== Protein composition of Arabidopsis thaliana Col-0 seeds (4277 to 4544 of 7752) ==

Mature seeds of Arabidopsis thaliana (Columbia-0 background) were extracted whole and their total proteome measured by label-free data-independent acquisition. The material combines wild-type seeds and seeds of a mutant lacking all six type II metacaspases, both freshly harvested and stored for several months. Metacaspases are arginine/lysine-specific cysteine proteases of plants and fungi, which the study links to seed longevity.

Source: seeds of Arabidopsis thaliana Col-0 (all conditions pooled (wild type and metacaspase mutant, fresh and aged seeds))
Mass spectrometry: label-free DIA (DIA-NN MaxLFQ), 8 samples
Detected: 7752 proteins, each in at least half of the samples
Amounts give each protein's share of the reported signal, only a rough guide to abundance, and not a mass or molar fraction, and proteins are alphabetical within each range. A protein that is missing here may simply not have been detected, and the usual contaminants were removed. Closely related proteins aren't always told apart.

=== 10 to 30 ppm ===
{"gene": "3BETAHSD/D1", "accession": "Q9FX01", "protein name": "3beta-hydroxysteroid-dehydrogenase/decarboxylase isoform 1"}
{"gene": "AAAS", "accession": "Q8GWR1", "protein name": "Aladin"}
{"gene": "ABC1K1", "accession": "Q8RWG1", "protein name": "Protein ACTIVITY OF BC1 COMPLEX KINASE 1, chloroplastic"}
{"gene": "AERO2", "accession": "Q7X9I4", "protein name": "Endoplasmic reticulum oxidoreductin-2"}
{"gene": "AHL3", "accession": "Q9SB31", "protein name": "AT-hook motif nuclear-localized protein 3"}
{"gene": "AKR4C11", "accession": "Q9M338", "protein name": "Aldo-keto reductase family 4 member C11"}
{"gene": "ALY3", "accession": "Q94EH8", "protein name": "THO complex subunit 4C"}
{"gene": "APC3", "accession": "Q9LY28", "protein name": "Calcium-dependent mitochondrial ATP-magnesium/phosphate carrier protein 3"}
{"gene": "ARD2", "accession": "Q8GXE2", "protein name": "Acireductone dioxygenase 2"}
{"gene": "ARID3", "accession": "Q940Y3", "protein name": "AT-rich interactive domain-containing protein 3"}
{"gene": "ARID6", "accession": "C0SUW7", "protein name": "AT-rich interactive domain-containing protein 6"}
{"gene": "At1g11320", "accession": "Q9SXB7", "protein name": "GDSL esterase/lipase"}
{"gene": "At1g13930", "accession": "Q9XI93", "protein name": "Nodulin-related protein 2"}
{"gene": "At1g18180", "accession": "F4IAN4", "protein name": "3-oxo-5-alpha-steroid 4-dehydrogenase (DUF1295)"}
{"gene": "At1g18720", "accession": "Q9M9U3", "protein name": "At1g18720/F6A14_17"}
{"gene": "At1g22200", "accession": "F4I1A5", "protein name": "Endoplasmic reticulum vesicle transporter protein"}
{"gene": "At1g27900", "accession": "Q93Y16", "protein name": "Probable pre-mRNA-splicing factor ATP-dependent RNA helicase DEAH4"}
{"gene": "At1g36050", "accession": "F4I1K2", "protein name": "Endoplasmic reticulum vesicle transporter protein"}
{"gene": "At1g48210", "accession": "F4HWU0", "protein name": ""}
{"gene": "At1g71780", "accession": "F4IA30", "protein name": "WD repeat protein"}
{"gene": "At1g75210", "accession": "A0A1P8AMS8", "protein name": "HAD-superfamily hydrolase, subfamily IG, 5'-nucleotidase"}
{"gene": "At2g03430", "accession": "Q8GZ22", "protein name": "Ankyrin repeat family protein"}
{"gene": "At2g03640", "accession": "F4IT98", "protein name": "Nuclear transport factor 2 (NTF2) family protein with RNA binding (RRM-RBD-RNP motifs) domain-containing protein"}
{"gene": "At2g03780", "accession": "Q8GZ75", "protein name": "At2g03780"}
{"gene": "At2g14825", "accession": "F4IHD8", "protein name": "Histone deacetylase-like protein"}
{"gene": "At2g18360", "accession": "Q9ASW5", "protein name": "Alpha/beta-Hydrolases superfamily protein"}
{"gene": "At2g20060", "accession": "Q8VY61", "protein name": "Large ribosomal subunit protein uL4m"}
{"gene": "At2g26780", "accession": "A0A1P8AX98", "protein name": "ARM repeat superfamily protein"}
{"gene": "At2g32000", "accession": "F4ISQ7", "protein name": "DNA topoisomerase 3-beta"}
{"gene": "At2g44870", "accession": "O22164", "protein name": "Expressed protein"}
{"gene": "At3g01323", "accession": "Q2V3Z5", "protein name": "ECA1-like gametogenesis related family protein"}
{"gene": "At3g01930", "accession": "F4JD50", "protein name": "Major facilitator superfamily protein"}
{"gene": "At3g02900", "accession": "F4IYH7", "protein name": "Low-density receptor-like protein"}
{"gene": "At3g03610", "accession": "A0A1I9LNB6", "protein name": "ELMO/CED-12 family protein"}
{"gene": "At3g09470", "accession": "Q94AA1", "protein name": "UNC93-like protein 3"}
{"gene": "At3g09540", "accession": "A0A1I9LQU2", "protein name": "Pectin lyase-like superfamily protein"}
{"gene": "At3g10200", "accession": "Q84TJ0", "protein name": "Probable methyltransferase PMT6"}
{"gene": "At3g11800", "accession": "Q94AI8", "protein name": "Expp1 protein"}
{"gene": "At3g12130", "accession": "Q9C7C3", "protein name": "Zinc finger CCCH domain-containing protein 36"}
{"gene": "At3g13800", "accession": "F4JEJ3", "protein name": "Metallo-hydrolase/oxidoreductase superfamily protein"}
{"gene": "At3g15980", "accession": "Q8L828", "protein name": "Coatomer subunit beta'-3"}
{"gene": "At3g17900", "accession": "Q9ASZ4", "protein name": "AT3g17900/MEB5_12"}
{"gene": "At3g19900", "accession": "Q8LDI1", "protein name": "AT3G19900 protein"}
{"gene": "At3g25290", "accession": "Q9LSE7", "protein name": "Cytochrome b561 and DOMON domain-containing protein At3g25290"}
{"gene": "At3g32930", "accession": "Q9LHC4", "protein name": "6,7-dimethyl-8-ribityllumazine synthase"}
{"gene": "At3g33530", "accession": "A0A1I9LQ09", "protein name": "Transducin family protein / WD-40 repeat family protein"}
{"gene": "At3g46100", "accession": "O82413", "protein name": "Histidine--tRNA ligase, chloroplastic/mitochondrial"}
{"gene": "At3g49725", "accession": "Q0WTB4", "protein name": "GTP-binding protein At3g49725, chloroplastic"}
{"gene": "At3g55600", "accession": "Q6NKR3", "protein name": "At3g55600"}
{"gene": "At3g61480", "accession": "A0A1I9LQF4", "protein name": "Quinoprotein amine dehydrogenase, beta chain-like RIC1-like guanyl-nucleotide exchange factor"}
{"gene": "At4g09750", "accession": "Q9SZ91", "protein name": "NAD(P)-binding Rossmann-fold superfamily protein"}
{"gene": "At4g12680", "accession": "Q45GJ7", "protein name": "Expressed protein"}
{"gene": "At4g17560", "accession": "Q8W463", "protein name": "Large ribosomal subunit protein bL19cz"}
{"gene": "At4g18905", "accession": "Q93VS5", "protein name": "AT4g18900/F13C5_70"}
{"gene": "At4g22530", "accession": "Q9SUW6", "protein name": "S-adenosyl-L-methionine-dependent methyltransferases superfamily protein"}
{"gene": "At4g24290", "accession": "Q9STW5", "protein name": "MACPF domain-containing protein At4g24290"}
{"gene": "At4g31130", "accession": "Q9M089", "protein name": "At4g31130"}
{"gene": "At5g01800", "accession": "Q9LZW6", "protein name": "Pulmonary surfactant-associated protein B"}
{"gene": "At5g03180", "accession": "A0A1P8BA94", "protein name": "RING/U-box superfamily protein"}
{"gene": "At5g25080", "accession": "Q93VA9", "protein name": "Nuclear nucleic acid-binding protein C1D"}
{"gene": "At5g44710", "accession": "Q8GXH5", "protein name": "Small ribosomal subunit protein mS33"}
{"gene": "At5g48370", "accession": "A8MR85", "protein name": "Thioesterase/thiol ester dehydrase-isomerase superfamily protein"}
{"gene": "At5g53895", "accession": "Q6NMD7", "protein name": "At5g53895"}
{"gene": "ATBET5", "accession": "Q9SYB8", "protein name": "Trafficking protein particle complex subunit"}
{"gene": "ATE1", "accession": "Q0WRA3", "protein name": "ATPase E1"}
{"gene": "ATSEC20", "accession": "Q1LYX4", "protein name": "At3g24315"}
{"gene": "BAGP1", "accession": "Q8W4D4", "protein name": "BAG-associated GRAM protein 1"}
{"gene": "BFRUCT4", "accession": "Q39041", "protein name": "Acid beta-fructofuranosidase 4, vacuolar"}
{"gene": "BPL6", "accession": "Q9MAD0", "protein name": "RNA-binding (RRM/RBD/RNP motifs) family protein"}
{"gene": "CAD7", "accession": "Q02971", "protein name": "Cinnamyl alcohol dehydrogenase 7"}
{"gene": "CAR6", "accession": "Q9S764", "protein name": "Protein C2-DOMAIN ABA-RELATED 6"}
{"gene": "CHS", "accession": "P13114", "protein name": "Chalcone synthase"}
{"gene": "CIPK26", "accession": "Q84VQ3", "protein name": "CBL-interacting serine/threonine-protein kinase 26"}
{"gene": "COG8", "accession": "Q84K25", "protein name": "Conserved oligomeric Golgi complex subunit 8"}
{"gene": "CPK1", "accession": "Q06850", "protein name": "Calcium-dependent protein kinase 1"}
{"gene": "CPK32", "accession": "Q6NLQ6", "protein name": "Calcium-dependent protein kinase 32"}
{"gene": "CPSF30", "accession": "A9LNK9", "protein name": "30-kDa cleavage and polyadenylation specificity factor 30"}
{"gene": "CSY1", "accession": "Q9LXS7", "protein name": "Citrate synthase 1, peroxisomal"}
{"gene": "CTPA2", "accession": "O23614", "protein name": "Carboxyl-terminal-processing peptidase 2, chloroplastic"}
{"gene": "CURT1D", "accession": "Q8LDD3", "protein name": "Protein CURVATURE THYLAKOID 1D, chloroplastic"}
{"gene": "CUV", "accession": "F4K2E9", "protein name": "Pre-mRNA-splicing factor ATP-dependent RNA helicase DEAH7"}
{"gene": "CYP18-2", "accession": "Q9SIH1", "protein name": "Peptidyl-prolyl cis-trans isomerase CYP18-2"}
{"gene": "CYP705A21", "accession": "Q9LJY6", "protein name": "Cytochrome P450, family 705, subfamily A, polypeptide 21"}
{"gene": "DDL", "accession": "Q8W4D8", "protein name": "FHA domain-containing protein DDL"}
{"gene": "DGS1", "accession": "Q8GUK1", "protein name": "Protein DGS1, mitochondrial"}
{"gene": "DMR6", "accession": "Q9FLV0", "protein name": "Protein DOWNY MILDEW RESISTANCE 6"}
{"gene": "DOGL2", "accession": "Q9SN45", "protein name": "Protein DOG1-like 2"}
{"gene": "DRP1B", "accession": "Q84XF3", "protein name": "Phragmoplastin DRP1B"}
{"gene": "EMB1187", "accession": "O81024", "protein name": "Probable ethanolamine kinase"}
{"gene": "EMB2421", "accession": "Q8GYJ7", "protein name": "FAD/NAD(P)-binding oxidoreductase family protein"}
{"gene": "EML3", "accession": "F4K2F0", "protein name": "Protein EMSY-LIKE 3"}
{"gene": "F15N18_190", "accession": "Q9LYD2", "protein name": "At5g11600"}
{"gene": "F6I1.13", "accession": "Q8W4K2", "protein name": "Small ribosomal subunit protein mS29"}
{"gene": "FTSH11", "accession": "Q9FGM0", "protein name": "ATP-dependent zinc metalloprotease FTSH 11, chloroplastic/mitochondrial"}
{"gene": "FTSH7", "accession": "Q9SD67", "protein name": "ATP-dependent zinc metalloprotease FTSH 7, chloroplastic"}
{"gene": "FTSHI1", "accession": "O22993", "protein name": "Probable inactive ATP-dependent zinc metalloprotease FTSHI 1, chloroplastic"}
{"gene": "GASA14", "accession": "Q9LFR3", "protein name": "Gibberellin-regulated protein 14"}
{"gene": "GASA2", "accession": "P46688", "protein name": "Gibberellin-regulated protein 2"}
{"gene": "GGH2", "accession": "O65355", "protein name": "Gamma-glutamyl hydrolase 2"}
{"gene": "GTE5", "accession": "Q8H1D7", "protein name": "Transcription factor GTE5, chloroplastic"}
{"gene": "GWD1", "accession": "Q9SAC6", "protein name": "Alpha-glucan water dikinase 1, chloroplastic"}
{"gene": "HEN4", "accession": "F4KDN0", "protein name": "KH domain-containing protein HEN4"}
{"gene": "IMPA3", "accession": "O04294", "protein name": "Importin subunit alpha-3"}
{"gene": "IMPDH", "accession": "P47996", "protein name": "Inosine-5'-monophosphate dehydrogenase 1"}
{"gene": "JMJ21", "accession": "Q9M9E8", "protein name": "Lysine-specific demethylase JMJ21"}
{"gene": "LACS1", "accession": "O22898", "protein name": "Long chain acyl-CoA synthetase 1"}
{"gene": "LIS", "accession": "O22212", "protein name": "U4/U6 small nuclear ribonucleoprotein PRP4-like protein"}
{"gene": "LOX2", "accession": "P38418", "protein name": "Lipoxygenase 2, chloroplastic"}
{"gene": "MJH22.10", "accession": "Q29Q13", "protein name": "At5g63040"}
{"gene": "MSJ1.22", "accession": "Q9FMF1", "protein name": "fructose-bisphosphatase"}
{"gene": "MSL9", "accession": "Q84M97", "protein name": "Mechanosensitive ion channel protein 9"}
{"gene": "MWD22.17", "accession": "A0A1P8BG53", "protein name": "Ubiquinol-cytochrome C chaperone family protein"}
{"gene": "NAR1", "accession": "Q94CL6", "protein name": "Protein NAR1"}
{"gene": "NFD5", "accession": "Q8LEZ4", "protein name": "Small ribosomal subunit protein mS77 (rPPR2)"}
{"gene": "NIC1", "accession": "Q8S8F9", "protein name": "Nicotinamidase 1"}
{"gene": "NIR1", "accession": "Q39161", "protein name": "Ferredoxin--nitrite reductase, chloroplastic"}
{"gene": "NOT3", "accession": "A0A1P8B9R0", "protein name": "Transcription regulator NOT2/NOT3/NOT5 family protein"}
{"gene": "NUDT15", "accession": "Q8GYB1", "protein name": "Nudix hydrolase 15, mitochondrial"}
{"gene": "NUP107", "accession": "Q8L748", "protein name": "Nuclear pore complex protein NUP107"}
{"gene": "NUP214", "accession": "F4I1T7", "protein name": "Nuclear pore complex protein NUP214"}
{"gene": "OPR3", "accession": "Q9FUP0", "protein name": "12-oxophytodienoate reductase 3"}
{"gene": "OTU1", "accession": "Q8LG98", "protein name": "OVARIAN TUMOR DOMAIN-containing deubiquitinating enzyme 1"}
{"gene": "OTU2", "accession": "Q9LPT6", "protein name": "OVARIAN TUMOR DOMAIN-containing deubiquitinating enzyme 2"}
{"gene": "OTU4", "accession": "Q8LBZ4", "protein name": "OVARIAN TUMOR DOMAIN-containing deubiquitinating enzyme 4"}
{"gene": "OVA2", "accession": "Q8RXK8", "protein name": "Isoleucine--tRNA ligase, chloroplastic/mitochondrial"}
{"gene": "P5CSA", "accession": "P54887", "protein name": "Delta-1-pyrroline-5-carboxylate synthase A"}
{"gene": "PAM16L2", "accession": "Q93VV9", "protein name": "Mitochondrial import inner membrane translocase subunit PAM16 like 2"}
{"gene": "PATL4", "accession": "Q94C59", "protein name": "Patellin-4"}
{"gene": "PATROL1", "accession": "Q8RX56", "protein name": "Protein unc-13 homolog"}
{"gene": "PDLP3", "accession": "O22784", "protein name": "Plasmodesmata-located protein 3"}
{"gene": "PEX16", "accession": "Q8S8S1", "protein name": "Peroxisome biogenesis protein 16"}
{"gene": "PEX3-1", "accession": "Q8LDG7", "protein name": "Peroxisome biogenesis protein 3-1"}
{"gene": "PFP-BETA1", "accession": "Q8W4M5", "protein name": "Pyrophosphate--fructose 6-phosphate 1-phosphotransferase subunit beta 1"}
{"gene": "PGM48", "accession": "Q9LSC4", "protein name": "Plastoglobule-localized metallopeptidase 48, chloroplastic"}
{"gene": "PGRL1A", "accession": "Q8H112", "protein name": "PGR5-like protein 1A, chloroplastic"}
{"gene": "PHF1", "accession": "Q8GYE0", "protein name": "SEC12-like protein 1"}
{"gene": "PHT5", "accession": "F4JMQ7", "protein name": "Major Facilitator Superfamily with SPX (SYG1/Pho81/XPR1) domain-containing protein"}
{"gene": "PIRL3", "accession": "Q8W4Q3", "protein name": "Plant intracellular Ras-group-related LRR protein 3"}
{"gene": "PME6", "accession": "O49298", "protein name": "Probable pectinesterase/pectinesterase inhibitor 6"}
{"gene": "PUX11", "accession": "Q9ZW74", "protein name": "Plant UBX domain-containing protein 11"}
{"gene": "PUX2", "accession": "Q9ZU93", "protein name": "Plant UBX domain-containing protein 2"}
{"gene": "RBGD3", "accession": "Q9LHL2", "protein name": "RNA-binding (RRM/RBD/RNP motifs) family protein"}
{"gene": "RIBA2", "accession": "Q6NLQ7", "protein name": "Monofunctional riboflavin biosynthesis protein RIBA 2, chloroplastic"}
{"gene": "RPL29", "accession": "Q9FJP3", "protein name": "Large ribosomal subunit protein uL29c"}
{"gene": "RPS2D", "accession": "Q9SCM3", "protein name": "Small ribosomal subunit protein uS5w"}
{"gene": "RRC1", "accession": "Q9C5J3", "protein name": "Protein RRC1"}
{"gene": "RRP4", "accession": "Q9ZVT7", "protein name": "Exosome complex component RRP4 homolog"}
{"gene": "SCPL46", "accession": "Q8VY01", "protein name": "Serine carboxypeptidase-like 46"}
{"gene": "SIRB", "accession": "Q84JH7", "protein name": "Sirohydrochlorin ferrochelatase, chloroplastic"}
{"gene": "SSL6", "accession": "Q9SD05", "protein name": "Protein STRICTOSIDINE SYNTHASE-LIKE 6"}
{"gene": "SWAP70", "accession": "Q8VYJ6", "protein name": "At2g30880/F7F1.9"}
{"gene": "T19F6.7", "accession": "O22978", "protein name": "T19F6.7 protein"}
{"gene": "TFCB", "accession": "Q67Z52", "protein name": "Tubulin-folding cofactor B"}
{"gene": "TFIIB1", "accession": "P48512", "protein name": "Transcription initiation factor IIB-1"}
{"gene": "TGD1", "accession": "Q8L4R0", "protein name": "Protein TRIGALACTOSYLDIACYLGLYCEROL 1, chloroplastic"}
{"gene": "TGD3", "accession": "Q9AT00", "protein name": "Protein TRIGALACTOSYLDIACYLGLYCEROL 3, chloroplastic"}
{"gene": "THO2", "accession": "F4IAT2", "protein name": "THO complex subunit 2"}
{"gene": "THO6", "accession": "Q8L4M1", "protein name": "THO complex subunit 6"}
{"gene": "TMN2", "accession": "Q940S0", "protein name": "Transmembrane 9 superfamily member 2"}
{"gene": "TOL6", "accession": "O80910", "protein name": "TOM1-like protein 6"}
{"gene": "TUBG2", "accession": "P38558", "protein name": "Tubulin gamma-2 chain"}
{"gene": "UBC35", "accession": "Q94A97", "protein name": "Ubiquitin-conjugating enzyme E2 35"}
{"gene": "UPF2", "accession": "F4IUX6", "protein name": "Regulator of nonsense transcripts UPF2"}
{"gene": "WEB1", "accession": "O48724", "protein name": "Protein WEAK CHLOROPLAST MOVEMENT UNDER BLUE LIGHT 1"}
{"gene": "XRN4", "accession": "Q9FQ04", "protein name": "5'-3' exoribonuclease 4"}
{"gene": "YAO", "accession": "Q9M0V4", "protein name": "U3 snoRNP-associated protein-like YAO"}

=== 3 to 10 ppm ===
{"gene name": "ABCB2", "accession": "Q8LPK2", "name": "ABC transporter B family member 2"}
{"gene name": "ABCG20", "accession": "Q9LFG8", "name": "ABC transporter G family member 20"}
{"gene name": "ALA8", "accession": "Q9LK90", "name": "Probable phospholipid-transporting ATPase 8"}
{"gene name": "AR401", "accession": "Q9C9M1", "name": "Protein-lysine N-methyltransferase At1g66680"}
{"gene name": "At1g06690", "accession": "Q94A68", "name": "Uncharacterized oxidoreductase At1g06690, chloroplastic"}
{"gene name": "At1g06900", "accession": "F4HNU6", "name": "Nardilysin-like"}
{"gene name": "At1g09910", "accession": "A0A1P8AQL5", "name": "rhamnogalacturonan endolyase"}
{"gene name": "At1g22750", "accession": "F4I2Z8", "name": "Transmembrane protein"}
{"gene name": "At1g35420", "accession": "A0A1P8AVY5", "name": "Carboxymethylenebutenolidase homolog"}
{"gene name": "At1g42480", "accession": "F4I9G7", "name": "TLR4 regulator/MIR-interacting MSAP protein"}
{"gene name": "At1g55450", "accession": "F4I0B5", "name": "S-adenosyl-L-methionine-dependent methyltransferases superfamily protein"}
{"gene name": "At1g62620", "accession": "Q9SXD5", "name": "Flavin-containing monooxygenase FMO GS-OX-like 3"}
{"gene name": "At1g72880", "accession": "Q84MD7", "name": "At1g72880"}
{"gene name": "At1g75140", "accession": "Q9FRK5", "name": "Uncharacterized membrane protein At1g75140"}
{"gene name": "At2g25530", "accession": "Q9SKJ6", "name": "AFG1-like ATPase family protein"}
{"gene name": "At2g30000/At1g07170", "accession": "P0DI19", "name": "PHD finger-like domain-containing protein 5A"}
{"gene name": "At2g30930", "accession": "O80858", "name": "Expressed protein"}
{"gene name": "At2g39750", "accession": "O22285", "name": "Probable methyltransferase PMT11"}
{"gene name": "At3g11530", "accession": "A0A178VGR9", "name": "Vacuolar protein sorting 55 (VPS55) family protein"}
{"gene name": "At3g15360", "accession": "Q9SEU6", "name": "Thioredoxin M4, chloroplastic"}
{"gene name": "At3g16200", "accession": "Q9LU25", "name": "DNA-directed RNA polymerase subunit beta"}
{"gene name": "At3g17365", "accession": "Q949P5", "name": "S-adenosyl-L-methionine-dependent methyltransferases superfamily protein"}
{"gene name": "At3g26700", "accession": "F4JDN8", "name": "non-specific serine/threonine protein kinase"}
{"gene name": "At3g46920", "accession": "A0A1I9LN82", "name": "Kinase superfamily with octicosapeptide/Phox/Bem1p domain-containing protein"}
{"gene name": "At3g55605", "accession": "Q8LCT2", "name": "At3g55605"}
{"gene name": "At3g62110", "accession": "Q9FPJ2", "name": "AT3g62110"}
{"gene name": "At4g20150", "accession": "Q94AL6", "name": "Excitatory amino acid transporter"}
{"gene name": "At5g09450", "accession": "Q94B59", "name": "Pentatricopeptide repeat-containing protein At5g09450, mitochondrial"}
{"gene name": "At5g24810", "accession": "F4KIJ2", "name": "ABC1 family protein"}
{"gene name": "At5g27710", "accession": "A0A1P8BGX1", "name": "T-box protein"}
{"gene name": "At5g28040", "accession": "F4K5T4", "name": "Probable transcription factor At5g28040"}
{"gene name": "At5g67130", "accession": "Q93XX5", "name": "PI-PLC X domain-containing protein At5g67130"}
{"gene name": "ATJ13", "accession": "Q39079", "name": "Chaperone protein dnaJ 13"}
{"gene name": "BAG4", "accession": "Q8RX71", "name": "BAG family molecular chaperone regulator 4"}
{"gene name": "BAG5", "accession": "O65373", "name": "BAG family molecular chaperone regulator 5, mitochondrial"}
{"gene name": "BHLH140", "accession": "Q9M041", "name": "Transcription factor bHLH140"}
{"gene name": "CBSCBSPB2", "accession": "Q9SJQ5", "name": "CBS domain-containing protein CBSCBSPB2"}
{"gene name": "CHLI1", "accession": "P16127", "name": "Magnesium-chelatase subunit ChlI-1, chloroplastic"}
{"gene name": "CKA4", "accession": "O64816", "name": "Casein kinase II subunit alpha-4, chloroplastic"}
{"gene name": "CKL10", "accession": "Q9LW62", "name": "Casein kinase 1-like protein 10"}
{"gene name": "CLD1", "accession": "F4KBJ3", "name": "Alpha/beta-Hydrolases superfamily protein"}
{"gene name": "CPK11", "accession": "Q39016", "name": "Calcium-dependent protein kinase 11"}
{"gene name": "CRCK3", "accession": "Q9ASQ5", "name": "Calmodulin-binding receptor-like cytoplasmic kinase 3"}
{"gene name": "CRD1", "accession": "Q9M591", "name": "Magnesium-protoporphyrin IX monomethyl ester [oxidative] cyclase, chloroplastic"}
{"gene name": "CRK3", "accession": "Q9CAL2", "name": "Cysteine-rich receptor-like protein kinase 3"}
{"gene name": "CXE18", "accession": "Q9LT10", "name": "Probable carboxylesterase 18"}
{"gene name": "CYP96A12", "accession": "Q9SVA7", "name": "AT4g39510/F23K16_140"}
{"gene name": "DER2.2", "accession": "Q9ZS88", "name": "Derlin-2.2"}
{"gene name": "DL4195C", "accession": "F4JLS2", "name": "2-oxoglutarate (2OG) and Fe(II)-dependent oxygenase superfamily protein"}
{"gene name": "ECT1", "accession": "Q3MK94", "name": "YTH domain-containing protein ECT1"}
{"gene name": "EMB2785", "accession": "F4IPW4", "name": "Elongation factor family protein"}
{"gene name": "EPSIN2", "accession": "Q67YI9", "name": "Clathrin interactor EPSIN 2"}
{"gene name": "EXO70D3", "accession": "Q9LJH9", "name": "Exocyst subunit Exo70 family protein"}
{"gene name": "F17A17.25", "accession": "Q9SFC3", "name": "AT3g07910/F17A17_25"}
{"gene name": "F21F14.40", "accession": "Q9M277", "name": "AT3g61870/F21F14_40"}
{"gene name": "FTA", "accession": "Q9LX33", "name": "Protein farnesyltransferase/geranylgeranyltransferase type-1 subunit alpha"}
{"gene name": "GLY1", "accession": "Q949Q0", "name": "Glycerol-3-phosphate dehydrogenase [NAD(+)] 2, chloroplastic"}
{"gene name": "GPX7", "accession": "Q9SZ54", "name": "Putative glutathione peroxidase 7, chloroplastic"}
{"gene name": "HMGB10", "accession": "Q9LTT3", "name": "High mobility group B protein 10"}
{"gene name": "IPMS2", "accession": "Q9C550", "name": "2-isopropylmalate synthase 2, chloroplastic"}
{"gene name": "LTPG19", "accession": "F4HZB9", "name": "Non-specific lipid transfer protein GPI-anchored 19"}
{"gene name": "MHK10.17", "accession": "F4IN30", "name": "Alpha/beta-Hydrolases superfamily protein"}
{"gene name": "MO2", "accession": "O81816", "name": "Monooxygenase 2"}
{"gene name": "MOCS3", "accession": "Q9ZNW0", "name": "Adenylyltransferase and sulfurtransferase MOCS3"}
{"gene name": "MQD22.16", "accession": "F4KIY2", "name": "MraZ"}
{"gene name": "MS3", "accession": "Q0WNZ5", "name": "5-methyltetrahydropteroyltriglutamate--homocysteine methyltransferase 3, chloroplastic"}
{"gene name": "MVP1", "accession": "Q7XA74", "name": "Inactive GDSL esterase/lipase-like protein 25"}
{"gene name": "MXC17.8", "accession": "Q93W02", "name": "AT5g24690/MXC17_8"}
{"gene name": "NADK3", "accession": "Q500Y9", "name": "NADH kinase"}
{"gene name": "NIFU5", "accession": "Q9C8J2", "name": "NifU-like protein 5, mitochondrial"}
{"gene name": "NUDT26", "accession": "Q9CAF2", "name": "Nudix hydrolase 26, chloroplastic"}
{"gene name": "NUP96", "accession": "Q8LLD0", "name": "Nuclear pore complex protein NUP96"}
{"gene name": "OFUT29", "accession": "Q8LPF8", "name": "O-fucosyltransferase 29"}
{"gene name": "OSCA1", "accession": "Q9XEA1", "name": "Hyperosmolality-gated Ca2+ permeable channel 1.1"}
{"gene name": "PCMP-H63", "accession": "Q9SUU7", "name": "Pentatricopeptide repeat-containing protein At4g32450, mitochondrial"}
{"gene name": "PMD1", "accession": "Q9LXR8", "name": "Peroxisomal and mitochondrial division factor 1"}
{"gene name": "PPK1", "accession": "Q9LID3", "name": "non-specific serine/threonine protein kinase"}
{"gene name": "PUB44", "accession": "Q9LM76", "name": "U-box domain-containing protein 44"}
{"gene name": "RAP74", "accession": "Q9SU25", "name": "Transcription initiation factor IIF subunit alpha"}
{"gene name": "REM1.4", "accession": "Q9FFA5", "name": "Remorin 1.4"}
{"gene name": "RFNR2", "accession": "Q9S9P8", "name": "Ferredoxin--NADP reductase, root isozyme 2, chloroplastic"}
{"gene name": "ROQH", "accession": "Q8GYZ0", "name": "At4g31530"}
{"gene name": "RPN8B", "accession": "Q9C774", "name": "26S proteasome non-ATPase regulatory subunit 7 homolog B"}
{"gene name": "RPS7", "accession": "P92557", "name": "Small ribosomal subunit protein uS7m"}
{"gene name": "SCAMP4", "accession": "Q9C6X2", "name": "Secretory carrier-associated membrane protein 4"}
{"gene name": "SKS11", "accession": "Q9LJF2", "name": "L-ascorbate oxidase pectinesterase-like protein pollen-specific protein-like"}
{"gene name": "SMO2-2", "accession": "Q8VWZ8", "name": "Methylsterol monooxygenase 2-2"}
{"gene name": "SMT1", "accession": "Q9LM02", "name": "Cycloartenol-C-24-methyltransferase"}
{"gene name": "STY17", "accession": "Q8RWL6", "name": "Serine/threonine-protein kinase STY17"}
{"gene name": "SWIB5", "accession": "Q9C504", "name": "At1g31760"}
{"gene name": "SYP81", "accession": "P59277", "name": "Syntaxin-81"}
{"gene name": "TH2", "accession": "F4KFT7", "name": "Bifunctional TH2 protein, mitochondrial"}
{"gene name": "TOPP3", "accession": "P48483", "name": "Serine/threonine-protein phosphatase PP1 isozyme 3"}
{"gene name": "TRPA1", "accession": "O22765", "name": "Tryptophan synthase alpha chain"}
{"gene name": "TZP", "accession": "Q9FIX7", "name": "Zinc knuckle (CCHC-type) family protein"}
{"gene name": "UBP3", "accession": "O24454", "name": "Ubiquitin carboxyl-terminal hydrolase 3"}
{"gene name": "UCH1", "accession": "Q9FFF2", "name": "Ubiquitin carboxyl-terminal hydrolase"}
{"gene name": "VHA-G1", "accession": "O82628", "name": "V-type proton ATPase subunit G1"}
{"gene name": "VIP2", "accession": "Q9FPW4", "name": "Probable NOT transcription complex subunit VIP2"}
{"gene name": "VIP5", "accession": "Q9C950", "name": "Protein RTF1 homolog"}
{"gene name": "VIR", "accession": "F4J8G7", "name": "Protein virilizer homolog"}
{"gene name": "VPS15", "accession": "Q9M0E5", "name": "Serine/threonine-protein kinase VPS15"}